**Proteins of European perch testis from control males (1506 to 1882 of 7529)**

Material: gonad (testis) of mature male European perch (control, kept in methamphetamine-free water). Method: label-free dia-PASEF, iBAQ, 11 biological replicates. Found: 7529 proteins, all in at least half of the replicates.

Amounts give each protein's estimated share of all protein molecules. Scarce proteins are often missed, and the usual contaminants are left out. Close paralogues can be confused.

- NADP-dependent oxidoreductase domain-containing protein (A0A6A5ENA8) — 42 ppm
- ELMO domain-containing protein (A0A6A5FRT4) — 42 ppm
- Rap1 GTPase-GDP dissociation stimulator 1 (A0A6A5DXH6) — 42 ppm
- Cell division protein kinase 5 (EPR50_G00126320) — 42 ppm
- VWFA domain-containing protein (PFLUV_G00091200) — 42 ppm
- 14-3-3 domain-containing protein (A0A6A5EYL6) — 42 ppm
- ENTH domain-containing protein (A0A6A5EQ87) — 42 ppm, seen in 10 of 11
- Fe2OG dioxygenase domain-containing protein (A0A484D3N4) — 41 ppm
- Enoyl CoA hydratase 1, peroxisomal (A0A6A5FLF4) — 41 ppm, seen in 10 of 11
- ATP-dependent 6-phosphofructokinase (A0A6A5F1W1) — 41 ppm
- Charged multivesicular body protein 2a (A0A484C2A7) — 41 ppm, seen in 9 of 11
- Plastin-3 (A0A484CY58) — 41 ppm
- Peptide-methionine (R)-S-oxide reductase (A0A6A5E2V0) — 41 ppm, seen in 10 of 11
- 26S proteasome non-ATPase regulatory subunit 5 (A0A6A5EFR2) — 41 ppm
- COP9 signalosome complex subunit 4 (A0A6A5EHP4) — 41 ppm
- Cytoplasmic aconitate hydratase (A0A6A5F0A9) — 41 ppm
- Tubulin alpha chain (PFLUV_G00054840) — 41 ppm
- RRM domain-containing protein (A0A484CNP4) — 41 ppm
- Calmegin (A0A6A5FSG4) — 41 ppm
- ATP-dependent 6-phosphofructokinase (A0A6A5FFC2) — 41 ppm
- J domain-containing protein (A0A6A5DVK7) — 41 ppm
- non-specific serine/threonine protein kinase (A0A6A5E9Z3) — 41 ppm
- BRICK1 subunit of SCAR/WAVE actin nucleating complex (PFLUV_G00045610) — 41 ppm, seen in 10 of 11
- Transmembrane protein 119 (A0A6A5EIJ4) — 40 ppm, seen in 8 of 11
- Uncharacterized protein (PFLUV_G00048260) — 40 ppm
- Cleft lip and palate transmembrane protein 1 (A0A6A5EY44) — 40 ppm
- PCI domain-containing protein (A0A6A5EWI0) — 40 ppm
- Sushi domain-containing protein (PFLUV_G00132620) — 40 ppm
- Uncharacterized protein (PFLUV_G00218440) — 40 ppm
- Uncharacterized protein (PFLUV_G00089270) — 40 ppm
- Uncharacterized protein (A0A6A5E1B8) — 40 ppm
- Glycerol-3-phosphate dehydrogenase (A0A6A5FIT8) — 40 ppm
- CHCH domain-containing protein (A0A484D6S7) — 40 ppm
- sphinganine-1-phosphate aldolase (A0A6A5EJ15) — 40 ppm, seen in 10 of 11
- Enolase 4 (A0A6A5EJJ2) — 40 ppm
- MPN domain-containing protein (A0A484CTH0) — 40 ppm, seen in 10 of 11
- IF rod domain-containing protein (A0A6A5ENF8) — 40 ppm, seen in 10 of 11
- Hsp90 co-chaperone Cdc37 (A0A6A5EFQ9) — 40 ppm, seen in 10 of 11
- UBA domain-containing protein (A0A484D455) — 40 ppm
- U2A'/phosphoprotein 32 family A C-terminal domain-containing protein (PFLUV_G00028550) — 40 ppm, seen in 9 of 11
- Calnexin (A0A6A5F4E9) — 40 ppm
- Sm domain-containing protein (A0A6A5FRU3) — 40 ppm, seen in 9 of 11
- RING-type E3 ubiquitin transferase (A0A6A5E4A2) — 39 ppm
- ER membrane protein complex subunit 3 (A0A484D7F1) — 39 ppm
- Peptidase M24 domain-containing protein (A0A6A5EQ71) — 39 ppm
- Thrombospondin-like N-terminal domain-containing protein (EPR50_G00120780) — 39 ppm
- Aminotransferase class I/classII domain-containing protein (A0A6A5E8Y6) — 39 ppm
- Prepronociceptin a (A0A6A5FQ32) — 39 ppm, seen in 9 of 11
- Myosin tail domain-containing protein (EPR50_G00218350) — 39 ppm, seen in 10 of 11
- Phosphoinositide phospholipase C (EPR50_G00081100) — 39 ppm
- Complement factor B (PFLUV_G00192100) — 39 ppm
- Protein phosphatase 1 regulatory subunit (PFLUV_G00098630) — 39 ppm
- AAA+ ATPase domain-containing protein (A0A6A5FRZ3) — 39 ppm
- C1q domain-containing protein (A0A6A5F812) — 39 ppm
- Ribosomal RNA-processing protein 14/surfeit locus protein 6 C-terminal domain-containing protein (A0A6A5E5B5) — 39 ppm
- Plectin/S10 N-terminal domain-containing protein (PFLUV_G00158760) — 39 ppm, seen in 10 of 11
- Gelsolin-like domain-containing protein (A0A6A5F0C8) — 39 ppm
- RRM domain-containing protein (PFLUV_G00163570) — 39 ppm
- Protein disulfide-isomerase A4 (A0A484C6G6) — 39 ppm
- Uncharacterized protein (EPR50_G00159200) — 39 ppm
- PEST proteolytic signal-containing nuclear protein (A0A6A5FMY4) — 39 ppm
- Uncharacterized protein (EPR50_G00152980) — 39 ppm, seen in 10 of 11
- RRM domain-containing protein (A0A6A5FHI9) — 39 ppm
- Sodium/hydrogen exchanger (EPR50_G00146370) — 39 ppm, seen in 10 of 11
- dolichyl-phosphate-mannose--protein mannosyltransferase (A0A6A5E9G8) — 39 ppm
- Galectin (EPR50_G00207930) — 39 ppm, seen in 9 of 11
- NAD-dependent protein deacylase sirtuin-5, mitochondrial (A0A6A5ENT2) — 38 ppm
- NIPSNAP domain-containing protein (A0A6A5E6U2) — 38 ppm, seen in 9 of 11
- ADP-ribosylation factor-like protein 6 (A0A6A5ETU7) — 38 ppm
- Chromatin target of PRMT1 protein C-terminal domain-containing protein (A0A484CQW1) — 38 ppm
- Calcium uniporter protein (A0A6A5FRQ9) — 38 ppm
- Nudix hydrolase domain-containing protein (A0A484D6H5) — 38 ppm
- Derlin (PFLUV_G00081270) — 38 ppm
- Peptidase S1 domain-containing protein (A0A6A5FJC5) — 38 ppm
- Clathrin adaptor alpha-adaptin appendage C-terminal subdomain domain-containing protein (A0A6A5ENU0) — 38 ppm
- Homeobox domain-containing protein (A0A484CI44) — 38 ppm
- Nuclear prelamin A recognition factor (A0A6A5DX87) — 38 ppm
- Tumor protein D53 (A0A484CGT4) — 38 ppm
- Cytosolic non-specific dipeptidase (A0A6A5DZK6) — 38 ppm
- Cytochrome P450 (PFLUV_G00216830) — 38 ppm
- isoleucine--tRNA ligase (A0A6A5EME1) — 38 ppm
- Acidic leucine-rich nuclear phosphoprotein 32 family member (A0A6A5DZN9) — 38 ppm, seen in 10 of 11
- NECAP PHear domain-containing protein (A0A6A5FLB5) — 38 ppm
- Alpha/beta hydrolase fold-3 domain-containing protein (PFLUV_G00048460) — 38 ppm
- Ig-like domain-containing protein (A0A6A5EZB0) — 38 ppm, seen in 10 of 11
- Deoxyribonuclease TATDN1 (A0A6A5EM30) — 38 ppm
- Uncharacterized protein (A0A6A5ET90) — 38 ppm
- Paraoxonase (A0A6A5F0C4) — 38 ppm, seen in 10 of 11
- Uncharacterized protein (A0A484CN24) — 38 ppm
- 1-phosphatidylinositol-3-phosphate 5-kinase (PFLUV_G00149410) — 38 ppm
- vesicle-fusing ATPase (A0A484DL79) — 38 ppm
- MyoD family inhibitor domain-containing protein (A0A6A5FJI6) — 38 ppm
- W2 domain-containing protein (A0A484BYV0) — 37 ppm
- Bardet-Biedl syndrome 2 protein homolog (A0A6A5FCG5) — 37 ppm
- Cilia- and flagella-associated protein 157 (EPR50_G00055190) — 37 ppm
- Coiled-coil domain-containing protein (A0A6A5FJ70) — 37 ppm
- NTR domain-containing protein (PFLUV_G00006040) — 37 ppm
- VWFA domain-containing protein (A0A6A5DU10) — 37 ppm
- PCI domain-containing protein (A0A484CQW0) — 37 ppm
- Secretory carrier-associated membrane protein (A0A6A5F7V7) — 37 ppm
- Acyl-CoA dehydrogenase family member 9 (A0A484DIY8) — 37 ppm
- Calcium load-activated calcium channel (A0A6A5F9U5) — 37 ppm, seen in 9 of 11
- Ima1 N-terminal domain-containing protein (EPR50_G00077750) — 37 ppm
- Serine hydroxymethyltransferase (A0A6A5DVZ9) — 37 ppm
- IPT/TIG domain-containing protein (EPR50_G00104570) — 37 ppm
- G-protein coupled receptors family 1 profile domain-containing protein (PFLUV_G00217500) — 37 ppm
- Uncharacterized protein (EPR50_G00004170) — 37 ppm
- Regulator of chromosome condensation (A0A6A5F8Q8) — 37 ppm
- Serpin domain-containing protein (PFLUV_G00184040) — 37 ppm, seen in 10 of 11
- Proteasome assembly chaperone 1 (A0A6A5EH46) — 37 ppm
- Endophilin-A2 (A0A6A5EPD7) — 37 ppm
- BHLH domain-containing protein (A0A6A5EHM0) — 36 ppm
- Thioredoxin domain-containing protein (A0A484CHR0) — 36 ppm, seen in 10 of 11
- Meiosis-specific nuclear structural protein 1 (EPR50_G00004810) — 36 ppm, seen in 10 of 11
- DM10 domain-containing protein (PFLUV_G00214220) — 36 ppm
- Large ribosomal subunit protein uL30 (A0A6A5E1R8) — 36 ppm
- Proliferating cell nuclear antigen (A0A6A5FEI7) — 36 ppm
- POC1 centriolar protein homolog B (PFLUV_G00094790) — 36 ppm
- serine--tRNA ligase (A0A6A5FKH3) — 36 ppm
- Uncharacterized protein (PFLUV_G00149430) — 36 ppm
- Cylicin N-terminal domain-containing protein (EPR50_G00028200) — 36 ppm, seen in 9 of 11
- Aspartate--tRNA ligase, cytoplasmic (A0A6A5F2J1) — 36 ppm
- Protein kinase domain-containing protein (A0A6A5EKC4) — 36 ppm
- Sushi domain-containing protein (PFLUV_G00106920) — 36 ppm
- Ras-related protein Rab-14 (A0A484CEU9) — 36 ppm
- Gamma-synuclein (A0A484CI60) — 36 ppm, seen in 7 of 11
- B30.2/SPRY domain-containing protein (EPR50_G00130100) — 36 ppm
- Ribose-phosphate pyrophosphokinase N-terminal domain-containing protein (EPR50_G00015710) — 36 ppm
- Dihydrolipoamide acetyltransferase component of pyruvate dehydrogenase complex (A0A6A5F994) — 36 ppm
- Phosphoglucomutase-1 (A0A6A5FBH0) — 36 ppm
- Cytochrome P450 2K1-like (PFLUV_G00216930) — 36 ppm, seen in 10 of 11
- RING-type E3 ubiquitin transferase (A0A6A5EPD3) — 35 ppm, seen in 10 of 11
- Arp2/3 complex 34 kDa subunit (A0A6A5E162) — 35 ppm, seen in 10 of 11
- Methyltransferase type 11 domain-containing protein (A0A6A5F176) — 35 ppm
- Aminomethyltransferase (A0A6A5FJP6) — 35 ppm
- Choline/carnitine acyltransferase domain-containing protein (A0A6A5ETQ4) — 35 ppm
- Proteasome subunit beta (A0A6A5EDM3) — 35 ppm
- Uncharacterized protein (A0A484D499) — 35 ppm, seen in 10 of 11
- Putative WW-binding domain-containing protein (EPR50_G00056900) — 35 ppm
- N-acetylneuraminic acid phosphatase (A0A6A5DS10) — 35 ppm
- ISXO2-like transposase domain-containing protein (EPR50_G00022140) — 35 ppm
- Protrudin (A0A6A5EY86) — 35 ppm, seen in 10 of 11
- RRM domain-containing protein (A0A484C4Z1) — 35 ppm
- Fumarylacetoacetase-like C-terminal domain-containing protein (A0A484DEE3) — 35 ppm
- Signal transducer and activator of transcription (A0A6A5DQ42) — 35 ppm
- Uncharacterized protein (A0A6A5FB35) — 35 ppm
- Uncharacterized protein (A0A6A5EP93) — 35 ppm
- Phosphoglycerate mutase (A0A484D2F1) — 35 ppm
- DnaJ homolog subfamily B member 9 (A0A484C531) — 35 ppm, seen in 9 of 11
- Uncharacterized protein (PFLUV_G00182770) — 35 ppm, seen in 10 of 11
- Glucagon / GIP / secretin / VIP family domain-containing protein (A0A6A5DRP9) — 35 ppm
- Zyxin (A0A484D885) — 35 ppm, seen in 10 of 11
- Neutral alpha-glucosidase AB (A0A6A5F3K7) — 35 ppm
- Importin N-terminal domain-containing protein (PFLUV_G00002300) — 35 ppm
- Glycerol-3-phosphate dehydrogenase (A0A6A5FD57) — 35 ppm
- VWFA domain-containing protein (A0A484DHQ1) — 34 ppm
- 60S ribosomal protein L27 (A0A6A5EGD3) — 34 ppm, seen in 7 of 11
- Kelch domain-containing protein 8A (A0A6A5FB95) — 34 ppm
- BRICHOS domain-containing protein (A0A6A5FQ48) — 34 ppm
- ADP-ribosylation factor-like protein 3 (A0A6A5E554) — 34 ppm
- FH2 domain-containing protein (EPR50_G00192710) — 34 ppm, seen in 10 of 11
- Proteasome subunit alpha type (A0A6A5FMT6) — 34 ppm
- Protein TALPID3 (EPR50_G00200850) — 34 ppm
- SH3 domain-containing protein (PFLUV_G00135700) — 34 ppm
- Elongation factor 1-delta (A0A484D0S9) — 34 ppm, seen in 10 of 11
- Heat shock protein beta-1 (PFLUV_G00195090) — 34 ppm
- Uncharacterized protein (PFLUV_G00030340) — 34 ppm
- Senescence domain-containing protein (A0A6A5FC64) — 34 ppm, seen in 10 of 11
- N-alpha-acetyltransferase 35, NatC auxiliary subunit (A0A6A5FCC8) — 34 ppm
- Ig-like domain-containing protein (EPR50_G00042740) — 34 ppm
- Fatty acid-binding protein, brain (A0A6A5DSZ6) — 34 ppm
- PDZ domain-containing protein (PFLUV_G00201820) — 34 ppm
- Serine protease 16 (A0A6A5FJZ7) — 34 ppm
- Peptidase A1 domain-containing protein (A0A6A5ELK1) — 34 ppm
- Palmitoyl-protein thioesterase 1 (A0A6A5F001) — 34 ppm, seen in 9 of 11
- ELAV-like protein (A0A6A5DXX5) — 34 ppm
- Homeobox domain-containing protein (A0A6A5EZG4) — 34 ppm
- Interleukin-1 receptor-associated kinase 1-binding protein 1 (A0A6A5EBG0) — 34 ppm
- Serine/threonine-protein phosphatase (A0A484C8L9) — 34 ppm
- Uncharacterized protein (PFLUV_G00270580) — 34 ppm, seen in 10 of 11
- Sorting nexin (EPR50_G00200780) — 33 ppm
- Enoyl-CoA hydratase domain-containing protein 3, mitochondrial (A0A6A5DMI8) — 33 ppm
- Thiolase N-terminal domain-containing protein (A0A484BYE5) — 33 ppm
- Uncharacterized protein (EPR50_G00026800) — 33 ppm, seen in 9 of 11
- PH domain-containing protein (A0A484D5J5) — 33 ppm, seen in 10 of 11
- Mitochondrial glutamate carrier 1 (A0A484D2W9) — 33 ppm
- Eukaryotic translation initiation factor 3 subunit J (EIF3J) — 33 ppm
- Thioredoxin domain-containing protein (A0A6A5E2I6) — 33 ppm
- Somatotropin (gh) — 33 ppm
- 60S ribosomal protein L18a (A0A484BZI9) — 33 ppm, seen in 10 of 11
- S-methyl-5'-thioadenosine phosphorylase (MTAP) — 33 ppm
- Mannose-6-phosphate isomerase (A0A484D3N7) — 33 ppm
- POC1 centriolar protein homolog A (A0A6A5F9N5) — 33 ppm
- Isocitrate dehydrogenase (A0A6A5EXJ4) — 33 ppm
- Kynurenine formamidase (A0A6A5FLY2) — 33 ppm
- Interleukin-1 beta (PFLUV_G00205450) — 33 ppm
- DUF1907 domain-containing protein (A0A6A5ES62) — 33 ppm
- Globin domain-containing protein (A0A484CPK9) — 33 ppm
- Transmembrane 9 superfamily member (A0A6A5EJ23) — 33 ppm
- RRM domain-containing protein (PFLUV_G00181700) — 33 ppm
- Coiled-coil domain-containing protein 30 (PFLUV_G00060250) — 33 ppm
- RRM domain-containing protein (A0A6A5ET50) — 33 ppm
- Catechol-O-methyltransferase domain containing 1 (A0A6A5DRJ7) — 33 ppm
- Glycerol-3-phosphate dehydrogenase (A0A6A5DW74) — 33 ppm
- Uncharacterized protein (PFLUV_G00074510) — 33 ppm
- Uncharacterized protein (PFLUV_G00005920) — 33 ppm, seen in 10 of 11
- Hydroxymethylglutaryl-CoA synthase (A0A6A5E3X9) — 33 ppm
- Amino acid permease/ SLC12A domain-containing protein (A0A484D557) — 32 ppm
- Syntaxin-binding protein 3 (A0A6A5ETN9) — 32 ppm
- Retinoic acid receptor responder protein 2 (A0A6A5EAX6) — 32 ppm, seen in 10 of 11
- RAB31, member RAS oncogene family (A0A6A5E4Q6) — 32 ppm, seen in 9 of 11
- FERM central domain-containing protein (A0A6A5F3L5) — 32 ppm
- Uncharacterized protein (PFLUV_G00225700) — 32 ppm, seen in 10 of 11
- Coiled-coil domain-containing protein 3 (A0A6A5DY39) — 32 ppm
- PDZ domain-containing protein (A0A6A5F6U6) — 32 ppm, seen in 10 of 11
- RING-type domain-containing protein (PFLUV_G00127720) — 32 ppm, seen in 9 of 11
- Uncharacterized protein (PFLUV_G00271050) — 32 ppm
- FAM193 C-terminal domain-containing protein (A0A6A5FS01) — 32 ppm
- Ribosome receptor lysine/proline rich domain-containing protein (A0A6A5E381) — 32 ppm
- Serine/threonine-protein phosphatase PGAM5, mitochondrial (A0A6A5FFW1) — 32 ppm
- Autophagy-related protein 9 (A0A6A5E8Q8) — 32 ppm
- Fructose-1,6-bisphosphatase 1 (A0A6A5FHQ4) — 32 ppm
- Cathepsin S (EPR50_G00059570) — 32 ppm
- Nuclear pore complex protein (A0A484BZ22) — 32 ppm
- Myelin basic protein (PFLUV_G00081180) — 32 ppm, seen in 10 of 11
- Tubulin alpha chain (PFLUV_G00053480) — 32 ppm
- B box-type domain-containing protein (A0A6A5EPL6) — 32 ppm
- RING-type domain-containing protein (PFLUV_G00167600) — 32 ppm
- RRM domain-containing protein (A0A484DEQ9) — 32 ppm
- Cyclin-dependent kinase 5 activator (A0A6A5F3I3) — 32 ppm
- Uncharacterized protein (PFLUV_G00121770) — 32 ppm
- ADP-ribosylarginine hydrolase (A0A6A5E113) — 32 ppm
- Cytosol aminopeptidase (A0A6A5FRZ4) — 32 ppm
- MHD domain-containing protein (A0A6A5EPH7) — 32 ppm
- RabBD domain-containing protein (PFLUV_G00255080) — 32 ppm
- UBX domain-containing protein (A0A6A5FGY2) — 32 ppm
- Lysine--tRNA ligase (A0A484DPT2) — 32 ppm
- C1q domain-containing protein (EPR50_G00045050) — 32 ppm
- ATP-dependent RNA helicase DHX29 (DHX29) — 31 ppm
- C2H2-type domain-containing protein (PFLUV_G00160840) — 31 ppm
- Fructose-bisphosphate aldolase (C3UZW1) — 31 ppm
- Phosphatidylinositol transfer protein beta isoform (A0A6A5F4S1) — 31 ppm, seen in 10 of 11
- Pyridoxal phosphate homeostasis protein (A0A6A5FN34) — 31 ppm
- Protein arginine N-methyltransferase 3 (A0A6A5FML5) — 31 ppm
- Ubiquinone biosynthesis O-methyltransferase, mitochondrial (A0A484DAY6) — 31 ppm
- Calponin (A0A6A5DN71) — 31 ppm, seen in 10 of 11
- K Homology domain-containing protein (A0A6A5ELR2) — 31 ppm, seen in 9 of 11
- R3H domain-containing protein (A0A484DL18) — 31 ppm, seen in 10 of 11
- Uncharacterized protein (EPR50_G00183050) — 31 ppm, seen in 10 of 11
- GPI transamidase component PIG-S (A0A6A5EI37) — 31 ppm
- Hyaluronan/mRNA-binding protein domain-containing protein (PFLUV_G00132500) — 31 ppm
- Potassium channel voltage dependent KCNQ C-terminal domain-containing protein (A0A484DF55) — 31 ppm
- Fibrinogen C-terminal domain-containing protein (A0A6A5EHM4) — 31 ppm, seen in 10 of 11
- Alanine--tRNA ligase (A0A6A5EDF6) — 31 ppm
- alcohol dehydrogenase (NADP(+)) (EPR50_G00096020) — 31 ppm
- Centromere protein S (A0A6A5FPD4) — 31 ppm, seen in 9 of 11
- COP9 signalosome complex subunit 2 (A0A6A5FBI2) — 31 ppm
- Aspartylglucosaminidase (PFLUV_G00126340) — 31 ppm, seen in 10 of 11
- Coronin (A0A6A5ENI0) — 31 ppm, seen in 9 of 11
- Chemokine interleukin-8-like domain-containing protein (PFLUV_G00137690) — 31 ppm
- Protein MGARP N-terminal domain-containing protein (A0A6A5F127) — 31 ppm, seen in 10 of 11
- PCI domain-containing protein (A0A6A5ENS9) — 31 ppm
- Myosin tail domain-containing protein (A0A484D1M6) — 31 ppm
- Amino acid permease/ SLC12A domain-containing protein (PFLUV_G00131010) — 31 ppm, seen in 10 of 11
- CYFIP-related Rac1 interactor A (A0A6A5EK87) — 31 ppm
- Sidoreflexin (A0A484C814) — 31 ppm, seen in 10 of 11
- Mitochondrial proton/calcium exchanger protein (A0A484C5M7) — 31 ppm, seen in 10 of 11
- Spermatogenesis-associated protein 6 N-terminal domain-containing protein (A0A6A5EUM1) — 31 ppm
- Spermatogenesis-associated protein 17 (A0A6A5FKL9) — 31 ppm
- Serine/threonine-protein phosphatase 4 regulatory subunit 2 (PFLUV_G00055740) — 30 ppm
- Uncharacterized protein (A0A6A5DW54) — 30 ppm, seen in 10 of 11
- Elongation factor 1-alpha (A0A6A5ERY1) — 30 ppm
- Copper homeostasis protein cutC homolog (EPR50_G00178300) — 30 ppm, seen in 10 of 11
- Protein kinase domain-containing protein (A0A484D0Z6) — 30 ppm
- LIM zinc-binding domain-containing protein (A0A6A5F3T5) — 30 ppm, seen in 10 of 11
- Centriolar and ciliogenesis-associated protein HYLS1 C-terminal domain-containing protein (PFLUV_G00002740) — 30 ppm
- Uncharacterized protein (PFLUV_G00271030) — 30 ppm
- Uncharacterized protein (EPR50_G00145850) — 30 ppm, seen in 10 of 11
- C3H1-type domain-containing protein (A0A6A5E5D8) — 30 ppm, seen in 8 of 11
- Ig-like domain-containing protein (PFLUV_G00087620) — 30 ppm
- Collagen, type I, alpha 1b (PFLUV_G00240950) — 30 ppm
- Uncharacterized protein (EPR50_G00244560) — 30 ppm
- Guanine nucleotide-binding protein G(i) subunit alpha-2 (A0A6A5FJU3) — 30 ppm, seen in 10 of 11
- t-SNARE coiled-coil homology domain-containing protein (PFLUV_G00007650) — 30 ppm, seen in 10 of 11
- Cytochrome c oxidase subunit 4 (A0A6A5FAM5) — 30 ppm, seen in 10 of 11
- Coronin (A0A6A5EF91) — 30 ppm
- DAGKc domain-containing protein (EPR50_G00092970) — 30 ppm
- Homeobox domain-containing protein (A0A484CTF4) — 30 ppm
- ER membrane protein complex subunit 2 (A0A484D9E4) — 30 ppm
- Tryptophan--tRNA ligase, cytoplasmic (PFLUV_G00232630) — 30 ppm
- hydroxymethylbilane synthase (A0A6A5EWQ7) — 29 ppm, seen in 10 of 11
- 3-hydroxyisobutyrate dehydrogenase (A0A6A5ERP9) — 29 ppm, seen in 10 of 11
- Uncharacterized protein (PFLUV_G00040880) — 29 ppm, seen in 10 of 11
- Anaphase-promoting complex subunit 10 (A0A6A5EQ32) — 29 ppm
- Peflin (A0A6A5ERM9) — 29 ppm, seen in 8 of 11
- SUMO-activating enzyme subunit 1 (A0A484DL01) — 29 ppm
- E3 ubiquitin-protein ligase Arkadia N-terminal domain-containing protein (EPR50_G00170480) — 29 ppm
- H15 domain-containing protein (A0A6A5FE97) — 29 ppm, seen in 8 of 11
- C1q domain-containing protein (A0A484CR03) — 29 ppm, seen in 10 of 11
- RRM domain-containing protein (A0A6A5DQD9) — 29 ppm, seen in 10 of 11
- Annexin (A0A6A5FHK9) — 29 ppm, seen in 10 of 11
- Septin-type G domain-containing protein (A0A6A5EJ98) — 29 ppm
- Cystic fibrosis transmembrane conductance regulator (A0A6A5ECZ6) — 29 ppm
- ABC1 atypical kinase-like domain-containing protein (A0A484DI34) — 29 ppm
- DUF3504 domain-containing protein (PFLUV_G00116190) — 29 ppm
- Uncharacterized protein (PFLUV_G00270710) — 29 ppm
- RHD domain-containing protein (A0A6A5EN10) — 29 ppm
- DUF4550 domain-containing protein (A0A6A5FBC2) — 29 ppm
- Torsin-1A C-terminal domain-containing protein (A0A6A5F8V9) — 29 ppm
- dihydrofolate reductase (PFLUV_G00055510) — 29 ppm
- Mitochondrial elongation factor 1 (A0A484CN96) — 29 ppm
- Ig-like domain-containing protein (A0A484CYS1) — 29 ppm, seen in 10 of 11
- N-acylneuraminate cytidylyltransferase (PFLUV_G00168590) — 29 ppm
- Calcineurin B homologous protein 1 (A0A6A5E5X2) — 29 ppm, seen in 10 of 11
- SUZ RNA-binding domain-containing (A0A6A5FJY3) — 29 ppm
- C2H2-type domain-containing protein (A0A484D363) — 29 ppm, seen in 9 of 11
- TAR DNA-binding protein 43 (A0A484D7Q8) — 29 ppm
- BRI3-binding protein (A0A6A5FH14) — 29 ppm
- Small ribosomal subunit protein uS4 (A0A6A5F0X5) — 29 ppm, seen in 8 of 11
- BTB domain-containing protein (A0A6A5F646) — 29 ppm, seen in 9 of 11
- Interferon-induced GTP-binding protein Mx (A0A6A5FJ86) — 29 ppm
- Ubiquitin carboxyl-terminal hydrolase (A0A484D832) — 29 ppm
- Protein SET (A0A6A5DTM8) — 29 ppm, seen in 9 of 11
- L-type lectin-like domain-containing protein (A0A6A5FAN0) — 28 ppm, seen in 10 of 11
- Granulins domain-containing protein (PFLUV_G00180810) — 28 ppm
- Agenet-like domain-containing protein (A0A6A5ETN3) — 28 ppm
- choline-phosphate cytidylyltransferase (A0A484CP55) — 28 ppm, seen in 10 of 11
- Cytoplasmic dynein 1 heavy chain 1 (A0A6A5DQV6) — 28 ppm, seen in 10 of 11
- G-protein coupled receptors family 3 profile domain-containing protein (A0A484CNH0) — 28 ppm
- ATP synthase peripheral stalk subunit F6 (A0A484CWC9) — 28 ppm, seen in 10 of 11
- Uncharacterized protein (PFLUV_G00166900) — 28 ppm
- Hexokinase-2 (A0A6A5FG63) — 28 ppm
- Ig-like domain-containing protein (EPR50_G00193370) — 28 ppm, seen in 10 of 11
- Uncharacterized protein (A0A484CL16) — 28 ppm, seen in 8 of 11
- EF-hand domain-containing protein (A0A6A5EKZ3) — 28 ppm
- Nicotinamide-nucleotide adenylyltransferase (A0A484D5J3) — 28 ppm
- type I protein arginine methyltransferase (A0A6A5DX53) — 28 ppm
- dual-specificity kinase (PFLUV_G00261910) — 28 ppm
- G-protein coupled receptors family 1 profile domain-containing protein (EPR50_G00199490) — 28 ppm
- EH domain-containing protein 4 (A0A484C499) — 28 ppm
- Leucine-rich repeat-containing protein 59 (A0A484C834) — 28 ppm
- CIP2A N-terminal domain-containing protein (A0A6A5DNV2) — 28 ppm
- SWI/SNF-related matrix-associated actin-dependent regulator of chromatin subfamily A member 5 (A0A6A5FS42) — 28 ppm, seen in 9 of 11
- Glycosyl hydrolase family 13 catalytic domain-containing protein (PFLUV_G00237730) — 28 ppm, seen in 8 of 11
- Large ribosomal subunit protein eL34 (A0A6A5ED93) — 28 ppm, seen in 10 of 11
- Charged multivesicular body protein 4b (A0A6A5EP25) — 28 ppm
- Glucosamine-6-phosphate isomerase (A0A6A5E6E2) — 28 ppm
- VWFA domain-containing protein (A0A6A5E4G8) — 28 ppm
- Coatomer subunit epsilon (A0A6A5F5S7) — 28 ppm, seen in 10 of 11
- NADH dehydrogenase [ubiquinone] 1 alpha subcomplex subunit 9, mitochondrial (A0A484D388) — 28 ppm
- IF rod domain-containing protein (A0A6A5FLX4) — 28 ppm
- Complement factor h (CFH) — 28 ppm, seen in 10 of 11
- Proteasome assembly chaperone 2 (A0A6A5F346) — 28 ppm, seen in 10 of 11
- Activator of basal transcription 1 (A0A6A5FKP4) — 28 ppm
- Testicular haploid expressed gene protein-like (PFLUV_G00231470) — 28 ppm
- Heat shock protein 70 (PFLUV_G00172210) — 28 ppm
- Casein kinase II subunit beta (A0A6A5F8X2) — 28 ppm
- t-SNARE coiled-coil homology domain-containing protein (A0A6A5E3A7) — 28 ppm, seen in 10 of 11
- Rab-GAP TBC domain-containing protein (A0A484CSV9) — 28 ppm, seen in 10 of 11
- DnaJ homolog subfamily A member 2 (A0A6A5FQ43) — 28 ppm
- Radial spoke head 10 homolog B2 (A0A6A5DWZ6) — 28 ppm
- Ubiquitin carboxyl-terminal hydrolase (EPR50_G00082260) — 28 ppm
- Uncharacterized protein (A0A6A5E9E6) — 28 ppm, seen in 10 of 11
- Homeobox domain-containing protein (A0A6A5EAK2) — 28 ppm
- Eukaryotic translation initiation factor 4H (A0A6A5FDR6) — 28 ppm
- Eukaryotic peptide chain release factor subunit 1 (A0A6A5E6M6) — 27 ppm
- HECT-type E3 ubiquitin transferase (A0A484D5M6) — 27 ppm
- RNA demethylase ALKBH5 (A0A6A5FQU1) — 27 ppm
- Gamma-soluble NSF attachment protein (A0A6A5F7B6) — 27 ppm
- Chloride intracellular channel protein (A0A484C8S6) — 27 ppm, seen in 7 of 11
- C1q domain-containing protein (A0A484CYK2) — 27 ppm
- Laminin, alpha 5 (PFLUV_G00052130) — 27 ppm
- Cilia- and flagella-associated protein 46 (EPR50_G00174240) — 27 ppm
- Homeobox domain-containing protein (A0A484D7Q6) — 27 ppm
- Cation/H+ exchanger domain-containing protein (A0A6A5FDC6) — 27 ppm, seen in 9 of 11
- Uncharacterized protein (EPR50_G00149940) — 27 ppm, seen in 9 of 11
- MBD domain-containing protein (A0A6A5E8V1) — 27 ppm